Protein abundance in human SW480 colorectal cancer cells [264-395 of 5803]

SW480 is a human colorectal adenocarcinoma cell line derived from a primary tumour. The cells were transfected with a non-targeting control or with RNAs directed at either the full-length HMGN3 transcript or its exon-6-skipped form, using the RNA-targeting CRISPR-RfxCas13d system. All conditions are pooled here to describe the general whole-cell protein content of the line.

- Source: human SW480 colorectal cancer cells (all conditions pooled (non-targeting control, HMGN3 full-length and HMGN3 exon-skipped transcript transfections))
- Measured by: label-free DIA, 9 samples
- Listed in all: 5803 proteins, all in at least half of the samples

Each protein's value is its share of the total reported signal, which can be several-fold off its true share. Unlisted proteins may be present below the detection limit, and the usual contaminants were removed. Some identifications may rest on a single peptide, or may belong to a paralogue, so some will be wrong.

{"Gene": "DLAT", "Accession": "P10515", "Protein name": "Dihydrolipoyllysine-residue acetyltransferase component of pyruvate dehydrogenase complex, mitochondrial", "Share (ppm)": 660}
{"Gene": "EZR", "Accession": "P15311", "Protein name": "Ezrin", "Share (ppm)": 650}
{"Gene": "EIF6", "Accession": "P56537", "Protein name": "Eukaryotic translation initiation factor 6", "Share (ppm)": 650}
{"Gene": "COX6B1", "Accession": "P14854", "Protein name": "Cytochrome c oxidase subunit 6B1", "Share (ppm)": 650}
{"Gene": "PRDX6", "Accession": "P30041", "Protein name": "Peroxiredoxin-6", "Share (ppm)": 650}
{"Gene": "HNRNPH3", "Accession": "P31942", "Protein name": "Heterogeneous nuclear ribonucleoprotein H3", "Share (ppm)": 640}
{"Gene": "ATP5PD", "Accession": "O75947", "Protein name": "ATP synthase peripheral stalk subunit d, mitochondrial", "Share (ppm)": 630}
{"Gene": "HNRNPA0", "Accession": "Q13151", "Protein name": "Heterogeneous nuclear ribonucleoprotein A0", "Share (ppm)": 630}
{"Gene": "YBX1", "Accession": "P67809", "Protein name": "Y-box-binding protein 1", "Share (ppm)": 630}
{"Gene": "AIFM1", "Accession": "O95831", "Protein name": "Apoptosis-inducing factor 1, mitochondrial", "Share (ppm)": 630}
{"Gene": "TPM4", "Accession": "P67936", "Protein name": "Tropomyosin alpha-4 chain", "Share (ppm)": 630}
{"Gene": "ATP5F1D", "Accession": "P30049", "Protein name": "ATP synthase F(1) complex subunit delta, mitochondrial", "Share (ppm)": 620}
{"Gene": "PGK1", "Accession": "P00558", "Protein name": "Phosphoglycerate kinase 1", "Share (ppm)": 620}
{"Gene": "SND1", "Accession": "Q7KZF4", "Protein name": "Staphylococcal nuclease domain-containing protein 1", "Share (ppm)": 620}
{"Gene": "ATP1B3", "Accession": "P54709", "Protein name": "Sodium/potassium-transporting ATPase subunit beta-3", "Share (ppm)": 620}
{"Gene": "DDX17", "Accession": "Q92841", "Protein name": "Probable ATP-dependent RNA helicase DDX17", "Share (ppm)": 620}
{"Gene": "IDH3A", "Accession": "P50213", "Protein name": "Isocitrate dehydrogenase [NAD] subunit alpha, mitochondrial", "Share (ppm)": 610}
{"Gene": "CCT2", "Accession": "P78371", "Protein name": "T-complex protein 1 subunit beta", "Share (ppm)": 610}
{"Gene": "MCM7", "Accession": "P33993", "Protein name": "DNA replication licensing factor MCM7", "Share (ppm)": 600}
{"Gene": "CTNNB1", "Accession": "P35222", "Protein name": "Catenin beta-1", "Share (ppm)": 600}
{"Gene": "ETHE1", "Accession": "O95571", "Protein name": "Persulfide dioxygenase ETHE1, mitochondrial", "Share (ppm)": 600}
{"Gene": "ITGA6", "Accession": "P23229", "Protein name": "Integrin alpha-6", "Share (ppm)": 600}
{"Gene": "IMPDH2", "Accession": "P12268", "Protein name": "Inosine-5'-monophosphate dehydrogenase 2", "Share (ppm)": 600}
{"Gene": "ETFA", "Accession": "P13804", "Protein name": "Electron transfer flavoprotein subunit alpha, mitochondrial", "Share (ppm)": 600}
{"Gene": "DBN1", "Accession": "Q16643", "Protein name": "Drebrin", "Share (ppm)": 600}
{"Gene": "TAF15", "Accession": "Q92804", "Protein name": "TATA-binding protein-associated factor 2N", "Share (ppm)": 590}
{"Gene": "RPL30", "Accession": "P62888", "Protein name": "Large ribosomal subunit protein eL30", "Share (ppm)": 590}
{"Gene": "HMGB2", "Accession": "P26583", "Protein name": "High mobility group protein B2", "Share (ppm)": 590}
{"Gene": "ATP5MG", "Accession": "O75964", "Protein name": "ATP synthase F(0) complex subunit g, mitochondrial", "Share (ppm)": 590}
{"Gene": "NME2P1", "Accession": "O60361", "Protein name": "Putative nucleoside diphosphate kinase", "Share (ppm)": 590}
{"Gene": "AK3", "Accession": "Q9UIJ7", "Protein name": "GTP:AMP phosphotransferase AK3, mitochondrial", "Share (ppm)": 580}
{"Gene": "RPS8", "Accession": "P62241", "Protein name": "Small ribosomal subunit protein eS8", "Share (ppm)": 580}
{"Gene": "RPL17", "Accession": "P18621", "Protein name": "Large ribosomal subunit protein uL22", "Share (ppm)": 570}
{"Gene": "SF3B1", "Accession": "O75533", "Protein name": "Splicing factor 3B subunit 1", "Share (ppm)": 570}
{"Gene": "RBM25", "Accession": "P49756", "Protein name": "RNA-binding protein 25", "Share (ppm)": 570}
{"Gene": "GNAI2", "Accession": "P04899", "Protein name": "Guanine nucleotide-binding protein G(i) subunit alpha-2", "Share (ppm)": 570}
{"Gene": "MCM4", "Accession": "P33991", "Protein name": "DNA replication licensing factor MCM4", "Share (ppm)": 560}
{"Gene": "SERPINH1", "Accession": "P50454", "Protein name": "Serpin H1", "Share (ppm)": 560}
{"Gene": "NDUFA4", "Accession": "O00483", "Protein name": "Cytochrome c oxidase subunit NDUFA4", "Share (ppm)": 560}
{"Gene": "SRRT", "Accession": "Q9BXP5", "Protein name": "Serrate RNA effector molecule homolog", "Share (ppm)": 560}
{"Gene": "RPL32", "Accession": "P62910", "Protein name": "Large ribosomal subunit protein eL32", "Share (ppm)": 560}
{"Gene": "HNRNPAB", "Accession": "Q99729", "Protein name": "Heterogeneous nuclear ribonucleoprotein A/B", "Share (ppm)": 560}
{"Gene": "NDUFS1", "Accession": "P28331", "Protein name": "NADH-ubiquinone oxidoreductase 75 kDa subunit, mitochondrial", "Share (ppm)": 560}
{"Gene": "RNPS1", "Accession": "Q15287", "Protein name": "RNA-binding protein with serine-rich domain 1", "Share (ppm)": 550}
{"Gene": "RBM39", "Accession": "Q14498", "Protein name": "RNA-binding protein 39", "Share (ppm)": 550}
{"Gene": "SFXN1", "Accession": "Q9H9B4", "Protein name": "Sideroflexin-1", "Share (ppm)": 550}
{"Gene": "WDR11", "Accession": "Q9BZH6", "Protein name": "WD repeat-containing protein 11", "Share (ppm)": 550}
{"Gene": "CBX3", "Accession": "Q13185", "Protein name": "Chromobox protein homolog 3", "Share (ppm)": 550}
{"Gene": "RACK1", "Accession": "P63244", "Protein name": "Small ribosomal subunit protein RACK1", "Share (ppm)": 550}
{"Gene": "CHCHD3", "Accession": "Q9NX63", "Protein name": "MICOS complex subunit MIC19", "Share (ppm)": 550}
{"Gene": "SRP9", "Accession": "P49458", "Protein name": "Signal recognition particle 9 kDa protein", "Share (ppm)": 550}
{"Gene": "SNU13", "Accession": "P55769", "Protein name": "NHP2-like protein 1", "Share (ppm)": 550}
{"Gene": "TMCO1", "Accession": "Q9UM00", "Protein name": "Calcium load-activated calcium channel", "Share (ppm)": 550}
{"Gene": "DNASE2", "Accession": "O00115", "Protein name": "Deoxyribonuclease-2-alpha", "Share (ppm)": 550}
{"Gene": "SF3B3", "Accession": "Q15393", "Protein name": "Splicing factor 3B subunit 3", "Share (ppm)": 550}
{"Gene": "SPTAN1", "Accession": "Q13813", "Protein name": "Spectrin alpha chain, non-erythrocytic 1", "Share (ppm)": 540}
{"Gene": "SNRPD2", "Accession": "P62316", "Protein name": "Small nuclear ribonucleoprotein Sm D2", "Share (ppm)": 540}
{"Gene": "HMGN4", "Accession": "O00479", "Protein name": "High mobility group nucleosome-binding domain-containing protein 4", "Share (ppm)": 540}
{"Gene": "EIF4B", "Accession": "P23588", "Protein name": "Eukaryotic translation initiation factor 4B", "Share (ppm)": 540}
{"Gene": "CCT3", "Accession": "P49368", "Protein name": "T-complex protein 1 subunit gamma", "Share (ppm)": 540}
{"Gene": "PRKAR2A", "Accession": "P13861", "Protein name": "cAMP-dependent protein kinase type II-alpha regulatory subunit", "Share (ppm)": 540}
{"Gene": "GGH", "Accession": "Q92820", "Protein name": "Gamma-glutamyl hydrolase", "Share (ppm)": 540}
{"Gene": "PTMS", "Accession": "P20962", "Protein name": "Parathymosin", "Share (ppm)": 530}
{"Gene": "GPI", "Accession": "P06744", "Protein name": "Glucose-6-phosphate isomerase", "Share (ppm)": 530}
{"Gene": "LPCAT2", "Accession": "Q7L5N7", "Protein name": "Lysophosphatidylcholine acyltransferase 2", "Share (ppm)": 530}
{"Gene": "NOLC1", "Accession": "Q14978", "Protein name": "Nucleolar and coiled-body phosphoprotein 1", "Share (ppm)": 530}
{"Gene": "CCAR2", "Accession": "Q8N163", "Protein name": "Cell cycle and apoptosis regulator protein 2", "Share (ppm)": 530}
{"Gene": "PSME3", "Accession": "P61289", "Protein name": "Proteasome activator complex subunit 3", "Share (ppm)": 530}
{"Gene": "RUVBL2", "Accession": "Q9Y230", "Protein name": "RuvB-like 2", "Share (ppm)": 530}
{"Gene": "FIS1", "Accession": "Q9Y3D6", "Protein name": "Mitochondrial fission 1 protein", "Share (ppm)": 530}
{"Gene": "DAD1", "Accession": "P61803", "Protein name": "Dolichyl-diphosphooligosaccharide--protein glycosyltransferase subunit DAD1", "Share (ppm)": 530}
{"Gene": "CSE1L", "Accession": "P55060", "Protein name": "Exportin-2", "Share (ppm)": 530}
{"Gene": "FKBP2", "Accession": "P26885", "Protein name": "Peptidyl-prolyl cis-trans isomerase FKBP2", "Share (ppm)": 530}
{"Gene": "MYO1D", "Accession": "O94832", "Protein name": "Unconventional myosin-Id", "Share (ppm)": 530}
{"Gene": "G3BP1", "Accession": "Q13283", "Protein name": "Ras GTPase-activating protein-binding protein 1", "Share (ppm)": 530}
{"Gene": "MCM2", "Accession": "P49736", "Protein name": "DNA replication licensing factor MCM2", "Share (ppm)": 520}
{"Gene": "BUB3", "Accession": "O43684", "Protein name": "Mitotic checkpoint protein BUB3", "Share (ppm)": 520}
{"Gene": "PRDX2", "Accession": "P32119", "Protein name": "Peroxiredoxin-2", "Share (ppm)": 520}
{"Gene": "RPS11", "Accession": "P62280", "Protein name": "Small ribosomal subunit protein uS17", "Share (ppm)": 520}
{"Gene": "ANXA6", "Accession": "P08133", "Protein name": "Annexin A6", "Share (ppm)": 520}
{"Gene": "TRIM29", "Accession": "Q14134", "Protein name": "Tripartite motif-containing protein 29", "Share (ppm)": 510}
{"Gene": "EIF4A1", "Accession": "P60842", "Protein name": "Eukaryotic initiation factor 4A-I", "Share (ppm)": 510}
{"Gene": "MYBBP1A", "Accession": "Q9BQG0", "Protein name": "Myb-binding protein 1A", "Share (ppm)": 510}
{"Gene": "PRPF19", "Accession": "Q9UMS4", "Protein name": "Pre-mRNA-processing factor 19", "Share (ppm)": 510}
{"Gene": "IARS2", "Accession": "Q9NSE4", "Protein name": "Isoleucine--tRNA ligase, mitochondrial", "Share (ppm)": 510}
{"Gene": "RCC1", "Accession": "P18754", "Protein name": "Regulator of chromosome condensation", "Share (ppm)": 510}
{"Gene": "RAD23B", "Accession": "P54727", "Protein name": "UV excision repair protein RAD23 homolog B", "Share (ppm)": 510}
{"Gene": "TMED9", "Accession": "Q9BVK6", "Protein name": "Transmembrane emp24 domain-containing protein 9", "Share (ppm)": 510}
{"Gene": "ATP5F1C", "Accession": "P36542", "Protein name": "ATP synthase F(1) complex subunit gamma, mitochondrial", "Share (ppm)": 510}
{"Gene": "VAT1", "Accession": "Q99536", "Protein name": "Synaptic vesicle membrane protein VAT-1 homolog", "Share (ppm)": 500}
{"Gene": "HDGF", "Accession": "P51858", "Protein name": "Hepatoma-derived growth factor", "Share (ppm)": 500}
{"Gene": "ARPC3", "Accession": "O15145", "Protein name": "Actin-related protein 2/3 complex subunit 3", "Share (ppm)": 500}
{"Gene": "DARS1", "Accession": "P14868", "Protein name": "Aspartate--tRNA ligase, cytoplasmic", "Share (ppm)": 500}
{"Gene": "SSRP1", "Accession": "Q08945", "Protein name": "FACT complex subunit SSRP1", "Share (ppm)": 500}
{"Gene": "MYO1C", "Accession": "O00159", "Protein name": "Unconventional myosin-Ic", "Share (ppm)": 500}
{"Gene": "SRP14", "Accession": "P37108", "Protein name": "Signal recognition particle 14 kDa protein", "Share (ppm)": 500}
{"Gene": "MRRF", "Accession": "Q96E11", "Protein name": "Ribosome-recycling factor, mitochondrial", "Share (ppm)": 500}
{"Gene": "CCT7", "Accession": "Q99832", "Protein name": "T-complex protein 1 subunit eta", "Share (ppm)": 500}
{"Gene": "HYOU1", "Accession": "Q9Y4L1", "Protein name": "Hypoxia up-regulated protein 1", "Share (ppm)": 490}
{"Gene": "TCOF1", "Accession": "Q13428", "Protein name": "Treacle protein", "Share (ppm)": 490}
{"Gene": "DDX1", "Accession": "Q92499", "Protein name": "ATP-dependent RNA helicase DDX1", "Share (ppm)": 490}
{"Gene": "SF3B6", "Accession": "Q9Y3B4", "Protein name": "Splicing factor 3B subunit 6", "Share (ppm)": 490}
{"Gene": "ALDH7A1", "Accession": "P49419", "Protein name": "Alpha-aminoadipic semialdehyde dehydrogenase", "Share (ppm)": 490}
{"Gene": "TECR", "Accession": "Q9NZ01", "Protein name": "Very-long-chain enoyl-CoA reductase", "Share (ppm)": 490}
{"Gene": "EFNB1", "Accession": "P98172", "Protein name": "Ephrin-B1", "Share (ppm)": 490}
{"Gene": "NONO", "Accession": "Q15233", "Protein name": "Non-POU domain-containing octamer-binding protein", "Share (ppm)": 490}
{"Gene": "PSMC1", "Accession": "P62191", "Protein name": "26S proteasome regulatory subunit 4", "Share (ppm)": 490}
{"Gene": "DHCR7", "Accession": "Q9UBM7", "Protein name": "7-dehydrocholesterol reductase", "Share (ppm)": 480}
{"Gene": "VAMP8", "Accession": "Q9BV40", "Protein name": "Vesicle-associated membrane protein 8", "Share (ppm)": 480}
{"Gene": "RECQL", "Accession": "P46063", "Protein name": "ATP-dependent DNA helicase Q1", "Share (ppm)": 480}
{"Gene": "SRSF2", "Accession": "Q01130", "Protein name": "Serine/arginine-rich splicing factor 2", "Share (ppm)": 480}
{"Gene": "DHX15", "Accession": "O43143", "Protein name": "ATP-dependent RNA helicase DHX15", "Share (ppm)": 480}
{"Gene": "ATP5ME", "Accession": "P56385", "Protein name": "ATP synthase F(0) complex subunit e, mitochondrial", "Share (ppm)": 480}
{"Gene": "HINT1", "Accession": "P49773", "Protein name": "Adenosine 5'-monophosphoramidase HINT1", "Share (ppm)": 480}
{"Gene": "TIMM13", "Accession": "Q9Y5L4", "Protein name": "Mitochondrial import inner membrane translocase subunit Tim13", "Share (ppm)": 470}
{"Gene": "RPL10", "Accession": "P27635", "Protein name": "Large ribosomal subunit protein uL16", "Share (ppm)": 470}
{"Gene": "RPS23", "Accession": "P62266", "Protein name": "Small ribosomal subunit protein uS12", "Share (ppm)": 470}
{"Gene": "CFL1", "Accession": "P23528", "Protein name": "Cofilin-1", "Share (ppm)": 470}
{"Gene": "EIF4A3", "Accession": "P38919", "Protein name": "Eukaryotic initiation factor 4A-III", "Share (ppm)": 470}
{"Gene": "KPNB1", "Accession": "Q14974", "Protein name": "Importin subunit beta-1", "Share (ppm)": 470}
{"Gene": "HMGB3", "Accession": "O15347", "Protein name": "High mobility group protein B3", "Share (ppm)": 470}
{"Gene": "SDHA", "Accession": "P31040", "Protein name": "Succinate dehydrogenase [ubiquinone] flavoprotein subunit, mitochondrial", "Share (ppm)": 470}
{"Gene": "RPS15", "Accession": "P62841", "Protein name": "Small ribosomal subunit protein uS19", "Share (ppm)": 470}
{"Gene": "RPL38", "Accession": "P63173", "Protein name": "Large ribosomal subunit protein eL38", "Share (ppm)": 470}
{"Gene": "MYH9", "Accession": "P35579", "Protein name": "Myosin-9", "Share (ppm)": 460}
{"Gene": "TXN", "Accession": "P10599", "Protein name": "Thioredoxin", "Share (ppm)": 460}
{"Gene": "CPNE3", "Accession": "O75131", "Protein name": "Copine-3", "Share (ppm)": 460}
{"Gene": "SUCLA2", "Accession": "Q9P2R7", "Protein name": "Succinate--CoA ligase [ADP-forming] subunit beta, mitochondrial", "Share (ppm)": 460}
{"Gene": "RPS20", "Accession": "P60866", "Protein name": "Small ribosomal subunit protein uS10", "Share (ppm)": 460}
{"Gene": "ARPC4", "Accession": "P59998", "Protein name": "Actin-related protein 2/3 complex subunit 4", "Share (ppm)": 460}
{"Gene": "RPL24", "Accession": "P83731", "Protein name": "Large ribosomal subunit protein eL24", "Share (ppm)": 460}
{"Gene": "TXNDC5", "Accession": "Q8NBS9", "Protein name": "Thioredoxin domain-containing protein 5", "Share (ppm)": 450}